Title: PSD95-proximal proteome at stratum oriens synapses of mouse hippocampal CA1 [1-195 of 390]

Stratum oriens is the CA1 layer that holds the basal dendrites of pyramidal neurons, which receive input mainly from CA3 axons. TurboID fused to an intrabody against endogenous PSD95 was expressed in CA1 pyramidal neurons, and biotinylated proteins were captured from this layer. The comparison is against an untargeted control TurboID, so enrichment marks proteins near PSD95 at excitatory synapses.

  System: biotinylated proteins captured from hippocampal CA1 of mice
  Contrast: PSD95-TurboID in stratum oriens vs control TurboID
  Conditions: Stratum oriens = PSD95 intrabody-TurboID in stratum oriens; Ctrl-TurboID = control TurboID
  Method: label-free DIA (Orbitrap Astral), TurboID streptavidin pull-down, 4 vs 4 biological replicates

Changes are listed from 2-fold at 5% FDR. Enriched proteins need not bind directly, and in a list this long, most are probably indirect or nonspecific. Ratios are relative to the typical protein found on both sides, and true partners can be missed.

Of 6714 proteins compared, 390 were enriched.

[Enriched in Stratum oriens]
{"symbol": "Abtb3", "fold_change": "28-fold", "same_direction_in": "4/4"}
{"symbol": "Dusp10", "fold_change": "18-fold", "same_direction_in": "4/4"}
{"symbol": "Arc", "fold_change": "17-fold", "same_direction_in": "4/4"}
{"symbol": "Cacng2", "fold_change": "16-fold", "same_direction_in": "4/4"}
{"symbol": "Prr7", "fold_change": "16-fold", "same_direction_in": "4/4"}
{"symbol": "Dlg4", "fold_change": "15-fold", "same_direction_in": "4/4"}
{"symbol": "Gria4", "fold_change": "13-fold", "same_direction_in": "4/4"}
{"symbol": "Adgra1", "fold_change": "13-fold", "same_direction_in": "4/4"}
{"symbol": "Baiap2", "fold_change": "11-fold", "same_direction_in": "4/4"}
{"symbol": "Cit", "fold_change": "11-fold", "same_direction_in": "4/4"}
{"symbol": "Cacng3", "fold_change": "11-fold", "same_direction_in": "4/4"}
{"symbol": "Pelp1", "fold_change": "11-fold", "same_direction_in": "4/4"}
{"symbol": "Lrrtm2", "fold_change": "10-fold", "same_direction_in": "4/4"}
{"symbol": "Cacng7", "fold_change": "9.9-fold", "same_direction_in": "4/4"}
{"symbol": "Iqsec2", "fold_change": "9.5-fold", "same_direction_in": "4/4"}
{"symbol": "Shisa6", "fold_change": "9.2-fold", "same_direction_in": "4/4"}
{"symbol": "Neto1", "fold_change": "9.2-fold", "same_direction_in": "4/4"}
{"symbol": "Adgrb2", "fold_change": "8.9-fold", "same_direction_in": "4/4"}
{"symbol": "Anks1b", "fold_change": "8.7-fold", "same_direction_in": "4/4"}
{"symbol": "Adgrb1", "fold_change": "8.7-fold", "same_direction_in": "4/4"}
{"symbol": "Fam81a", "fold_change": "8.6-fold", "same_direction_in": "4/4"}
{"symbol": "Anks1a", "fold_change": "8.5-fold", "same_direction_in": "4/4"}
{"symbol": "Gsg1l", "fold_change": "8.4-fold", "same_direction_in": "4/4"}
{"symbol": "Dlgap4", "fold_change": "8.4-fold", "same_direction_in": "4/4"}
{"symbol": "Shisa7", "fold_change": "8.4-fold", "same_direction_in": "4/4"}
{"symbol": "Lrrc4", "fold_change": "8.2-fold", "same_direction_in": "4/4"}
{"symbol": "Erbb4", "fold_change": "8.1-fold", "same_direction_in": "4/4"}
{"symbol": "Iqsec1", "fold_change": "7.8-fold", "same_direction_in": "4/4"}
{"symbol": "Lrrtm1", "fold_change": "7.7-fold", "same_direction_in": "4/4"}
{"symbol": "Dok6", "fold_change": "7.5-fold", "same_direction_in": "4/4"}
{"symbol": "Cdkl5", "fold_change": "7.4-fold", "same_direction_in": "4/4"}
{"symbol": "B630019K06Rik", "fold_change": "7.4-fold", "same_direction_in": "4/4"}
{"symbol": "Lrrc4b", "fold_change": "7.3-fold", "same_direction_in": "4/4"}
{"symbol": "Grin2d", "fold_change": "7.3-fold", "same_direction_in": "4/4"}
{"symbol": "Nlgn2", "fold_change": "7.2-fold", "same_direction_in": "4/4"}
{"symbol": "Cacng8", "fold_change": "7.1-fold", "same_direction_in": "4/4"}
{"symbol": "Grin2a", "fold_change": "7-fold", "same_direction_in": "4/4"}
{"symbol": "Neto2", "fold_change": "6.9-fold", "same_direction_in": "4/4"}
{"symbol": "Adam22", "fold_change": "6.8-fold", "same_direction_in": "4/4"}
{"symbol": "Dlg2", "fold_change": "6.6-fold", "same_direction_in": "4/4"}
{"symbol": "Grin1", "fold_change": "6.4-fold", "same_direction_in": "4/4"}
{"symbol": "Ntrk3", "fold_change": "6.3-fold", "same_direction_in": "4/4"}
{"symbol": "Epb41l4b", "fold_change": "6.3-fold", "same_direction_in": "4/4"}
{"symbol": "Syngap1", "fold_change": "6.1-fold", "same_direction_in": "4/4"}
{"symbol": "Shisa9", "fold_change": "6-fold", "same_direction_in": "4/4"}
{"symbol": "Ccdc120", "fold_change": "5.8-fold", "same_direction_in": "4/4"}
{"symbol": "Dab2ip", "fold_change": "5.8-fold", "same_direction_in": "4/4"}
{"symbol": "Nedd4l", "fold_change": "5.7-fold", "same_direction_in": "4/4"}
{"symbol": "Minar1", "fold_change": "5.7-fold", "same_direction_in": "4/4"}
{"symbol": "Ppp1r16b", "fold_change": "5.7-fold", "same_direction_in": "4/4"}
{"symbol": "Dnajb5", "fold_change": "5.6-fold", "same_direction_in": "4/4"}
{"symbol": "Dlgap3", "fold_change": "5.6-fold", "same_direction_in": "4/4"}
{"symbol": "Nlgn1", "fold_change": "5.6-fold", "same_direction_in": "4/4"}
{"symbol": "Adgrb3", "fold_change": "5.6-fold", "same_direction_in": "4/4"}
{"symbol": "Grin2b", "fold_change": "5.5-fold", "same_direction_in": "4/4"}
{"symbol": "Ildr2", "fold_change": "5.5-fold", "same_direction_in": "4/4"}
{"symbol": "Kcna4", "fold_change": "5.5-fold", "same_direction_in": "4/4"}
{"symbol": "Fnbp1l", "fold_change": "5.4-fold", "same_direction_in": "4/4"}
{"symbol": "Slitrk4", "fold_change": "5.4-fold", "same_direction_in": "4/4"}
{"symbol": "Rasl11b", "fold_change": "5.3-fold", "same_direction_in": "4/4"}
{"symbol": "Pkp2", "fold_change": "5.3-fold", "same_direction_in": "4/4"}
{"symbol": "Elfn1", "fold_change": "5.3-fold", "same_direction_in": "4/4"}
{"symbol": "Spns2", "fold_change": "5.3-fold", "same_direction_in": "4/4"}
{"symbol": "Slitrk5", "fold_change": "5.2-fold", "same_direction_in": "4/4"}
{"symbol": "Senp3", "fold_change": "5.2-fold", "same_direction_in": "4/4"}
{"symbol": "Dlg1", "fold_change": "5.2-fold", "same_direction_in": "4/4"}
{"symbol": "Cnksr2", "fold_change": "5-fold", "same_direction_in": "4/4"}
{"symbol": "Stox2", "fold_change": "5-fold", "same_direction_in": "4/4"}
{"symbol": "Spem1", "fold_change": "4.9-fold", "same_direction_in": "3/3"}
{"symbol": "Nyap1", "fold_change": "4.9-fold", "same_direction_in": "4/4"}
{"symbol": "Smurf1", "fold_change": "4.8-fold", "same_direction_in": "4/4"}
{"symbol": "Dlgap1", "fold_change": "4.8-fold", "same_direction_in": "4/4"}
{"symbol": "Cyth2", "fold_change": "4.8-fold", "same_direction_in": "4/4"}
{"symbol": "Gria1", "fold_change": "4.7-fold", "same_direction_in": "4/4"}
{"symbol": "Grik2", "fold_change": "4.7-fold", "same_direction_in": "4/4"}
{"symbol": "Dlg3", "fold_change": "4.7-fold", "same_direction_in": "4/4"}
{"symbol": "Dact3", "fold_change": "4.7-fold", "same_direction_in": "4/4"}
{"symbol": "Kcna2", "fold_change": "4.7-fold", "same_direction_in": "4/4"}
{"symbol": "Grid2", "fold_change": "4.5-fold", "same_direction_in": "4/4"}
{"symbol": "Frs3", "fold_change": "4.5-fold", "same_direction_in": "4/4"}
{"symbol": "Dlgap2", "fold_change": "4.4-fold", "same_direction_in": "4/4"}
{"symbol": "Slitrk2", "fold_change": "4.4-fold", "same_direction_in": "4/4"}
{"symbol": "Frmpd3", "fold_change": "4.4-fold", "same_direction_in": "4/4"}
{"symbol": "Il1rap", "fold_change": "4.3-fold", "same_direction_in": "4/4"}
{"symbol": "Psd", "fold_change": "4.3-fold", "same_direction_in": "4/4"}
{"symbol": "Gria2", "fold_change": "4.2-fold", "same_direction_in": "4/4"}
{"symbol": "Crbn", "fold_change": "4.2-fold", "same_direction_in": "4/4"}
{"symbol": "Hunk", "fold_change": "4.2-fold", "same_direction_in": "4/4"}
{"symbol": "Prickle1", "fold_change": "4.1-fold", "same_direction_in": "4/4"}
{"symbol": "Cpne8", "fold_change": "4.1-fold", "same_direction_in": "4/4"}
{"symbol": "Ajap1", "fold_change": "4.1-fold", "same_direction_in": "4/4"}
{"symbol": "Elfn2", "fold_change": "4-fold", "same_direction_in": "4/4"}
{"symbol": "Cldn11", "fold_change": "4-fold", "same_direction_in": "4/4"}
{"symbol": "Cacng5", "fold_change": "4-fold", "same_direction_in": "4/4"}
{"symbol": "Lzts3", "fold_change": "4-fold", "same_direction_in": "4/4"}
{"symbol": "Lrrtm4", "fold_change": "4-fold", "same_direction_in": "4/4"}
{"symbol": "Tex10", "fold_change": "4-fold", "same_direction_in": "4/4"}
{"symbol": "Nck2", "fold_change": "3.9-fold", "same_direction_in": "4/4"}
{"symbol": "Kcnn2", "fold_change": "3.9-fold", "same_direction_in": "4/4"}
{"symbol": "Tamalin", "fold_change": "3.9-fold", "same_direction_in": "4/4"}
{"symbol": "Kalrn", "fold_change": "3.8-fold", "same_direction_in": "4/4"}
{"symbol": "Dyrk2", "fold_change": "3.7-fold", "same_direction_in": "4/4"}
{"symbol": "Grik5", "fold_change": "3.7-fold", "same_direction_in": "4/4"}
{"symbol": "Vxn", "fold_change": "3.6-fold", "same_direction_in": "4/4"}
{"symbol": "Plekhg1", "fold_change": "3.6-fold", "same_direction_in": "4/4"}
{"symbol": "Chrna4", "fold_change": "3.6-fold", "same_direction_in": "4/4"}
{"symbol": "Cyth3", "fold_change": "3.5-fold", "same_direction_in": "4/4"}
{"symbol": "Frmpd4", "fold_change": "3.5-fold", "same_direction_in": "4/4"}
{"symbol": "Zdhhc14", "fold_change": "3.5-fold", "same_direction_in": "4/4"}
{"symbol": "Pcdh19", "fold_change": "3.5-fold", "same_direction_in": "4/4"}
{"symbol": "Adora1", "fold_change": "3.5-fold", "same_direction_in": "4/4"}
{"symbol": "Unc5a", "fold_change": "3.4-fold", "same_direction_in": "4/4"}
{"symbol": "Tyro3", "fold_change": "3.4-fold", "same_direction_in": "4/4"}
{"symbol": "N4bp3", "fold_change": "3.4-fold", "same_direction_in": "4/4"}
{"symbol": "Asic1", "fold_change": "3.4-fold", "same_direction_in": "4/4"}
{"symbol": "Ss18l1", "fold_change": "3.3-fold", "same_direction_in": "4/4"}
{"symbol": "Csnk1e", "fold_change": "3.3-fold", "same_direction_in": "4/4"}
{"symbol": "Plppr4", "fold_change": "3.3-fold", "same_direction_in": "4/4"}
{"symbol": "Gtpbp2", "fold_change": "3.3-fold", "same_direction_in": "4/4"}
{"symbol": "Dgki", "fold_change": "3.3-fold", "same_direction_in": "4/4"}
{"symbol": "Zdhhc8", "fold_change": "3.3-fold", "same_direction_in": "4/4"}
{"symbol": "Taok2", "fold_change": "3.3-fold", "same_direction_in": "4/4"}
{"symbol": "Igsf11", "fold_change": "3.2-fold", "same_direction_in": "4/4"}
{"symbol": "Ulk2", "fold_change": "3.2-fold", "same_direction_in": "4/4"}
{"symbol": "Gria3", "fold_change": "3.2-fold", "same_direction_in": "4/4"}
{"symbol": "Nrn1", "fold_change": "3.2-fold", "same_direction_in": "4/4"}
{"symbol": "Fyn", "fold_change": "3.2-fold", "same_direction_in": "4/4"}
{"symbol": "Dtx3", "fold_change": "3.2-fold", "same_direction_in": "4/4"}
{"symbol": "Lrrc4c", "fold_change": "3.2-fold", "same_direction_in": "4/4"}
{"symbol": "Spata2", "fold_change": "3.2-fold", "same_direction_in": "4/4"}
{"symbol": "Kcnj12", "fold_change": "3.2-fold", "same_direction_in": "4/4"}
{"symbol": "Epha6", "fold_change": "3.2-fold", "same_direction_in": "4/4"}
{"symbol": "Peli1", "fold_change": "3.2-fold", "same_direction_in": "4/4"}
{"symbol": "Nos1ap", "fold_change": "3.1-fold", "same_direction_in": "4/4"}
{"symbol": "Arhgap39", "fold_change": "3.1-fold", "same_direction_in": "4/4"}
{"symbol": "Hecw2", "fold_change": "3.1-fold", "same_direction_in": "4/4"}
{"symbol": "Plscr3", "fold_change": "3.1-fold", "same_direction_in": "4/4"}
{"symbol": "Snx27", "fold_change": "3.1-fold", "same_direction_in": "4/4"}
{"symbol": "Cacna1e", "fold_change": "3.1-fold", "same_direction_in": "4/4"}
{"symbol": "Asic2", "fold_change": "3.1-fold", "same_direction_in": "4/4"}
{"symbol": "Kcna1", "fold_change": "3.1-fold", "same_direction_in": "4/4"}
{"symbol": "Flrt2", "fold_change": "3-fold", "same_direction_in": "4/4"}
{"symbol": "Csnk1a1", "fold_change": "3-fold", "same_direction_in": "4/4"}
{"symbol": "Dok4", "fold_change": "3-fold", "same_direction_in": "4/4"}
{"symbol": "Usp21", "fold_change": "3-fold", "same_direction_in": "4/4"}
{"symbol": "Slc6a6", "fold_change": "3-fold", "same_direction_in": "4/4"}
{"symbol": "Usp31", "fold_change": "3-fold", "same_direction_in": "4/4"}
{"symbol": "Mobp", "fold_change": "3-fold", "same_direction_in": "4/4"}
{"symbol": "Tspan2", "fold_change": "3-fold", "same_direction_in": "4/4"}

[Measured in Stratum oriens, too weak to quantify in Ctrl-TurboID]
{"gene": "Il1rapl2", "replicates_detected": "4/4"}
{"gene": "Ifitm10", "replicates_detected": "4/4"}
{"gene": "Kcnn3", "replicates_detected": "4/4"}
{"gene": "Gab3", "replicates_detected": "4/4"}
{"gene": "Neu3", "replicates_detected": "4/4"}
{"gene": "Lzts2", "replicates_detected": "4/4"}
{"gene": "Sav1", "replicates_detected": "4/4"}
{"gene": "Sntg1", "replicates_detected": "4/4"}
{"gene": "Adcy6", "replicates_detected": "4/4"}
{"gene": "Vangl2", "replicates_detected": "4/4"}
{"gene": "Sbk1", "replicates_detected": "4/4"}
{"gene": "Klhl15", "replicates_detected": "4/4"}
{"gene": "Gjb1", "replicates_detected": "4/4"}
{"gene": "Inpp4b", "replicates_detected": "4/4"}
{"gene": "Ulk1", "replicates_detected": "4/4"}
{"gene": "Ptpn14", "replicates_detected": "4/4"}
{"gene": "Rps6ka3", "replicates_detected": "4/4"}
{"gene": "Gcc1", "replicates_detected": "4/4"}
{"gene": "Neurl1b", "replicates_detected": "4/4"}
{"gene": "Tubg1", "replicates_detected": "4/4"}
{"gene": "Steap3", "replicates_detected": "4/4"}
{"gene": "Mtmr10", "replicates_detected": "4/4"}
{"gene": "Usp53", "replicates_detected": "4/4"}
{"gene": "Ube2ql1", "replicates_detected": "4/4"}
{"gene": "Nkd2", "replicates_detected": "4/4"}
{"gene": "Faap100", "replicates_detected": "4/4"}
{"gene": "Dact2", "replicates_detected": "4/4"}
{"gene": "Igtp", "replicates_detected": "4/4"}
{"gene": "Adipor1", "replicates_detected": "4/4"}
{"gene": "Elovl5", "replicates_detected": "4/4"}
{"gene": "Adgra3", "replicates_detected": "4/4"}
{"gene": "Amer1", "replicates_detected": "4/4"}
{"gene": "Tent4a", "replicates_detected": "4/4"}
{"gene": "Prph", "replicates_detected": "4/4"}
{"gene": "Cep76", "replicates_detected": "4/4"}
{"gene": "Usp2", "replicates_detected": "4/4"}
{"gene": "Gpr63", "replicates_detected": "4/4"}
{"gene": "Armc9", "replicates_detected": "4/4"}
{"gene": "Pheta1", "replicates_detected": "4/4"}
{"gene": "Epha10", "replicates_detected": "4/4"}
{"gene": "Zdhhc6", "replicates_detected": "4/4"}
{"gene": "Pcdhgc3", "replicates_detected": "4/4"}
{"gene": "Cspp1", "replicates_detected": "4/4"}
{"gene": "Uhmk1", "replicates_detected": "4/4"}
{"gene": "Mfsd10", "replicates_detected": "4/4"}
{"gene": "Flrt3", "replicates_detected": "4/4"}

The enriched proteins include the AMPA-receptor subunit Gria4 and the auxiliary subunits Cacng2, Cacng3, Cacng7, Shisa6, Shisa7 and Gsg1l. They also include the scaffolds Dlg1, Dlg4 and Dlgap4 and the synaptic adhesion molecules Lrrtm1, Lrrtm2 and Lrrc4. Because the layer is dissected tissue, these proteins come from labelled pyramidal neuron dendrites within a mixed neuropil.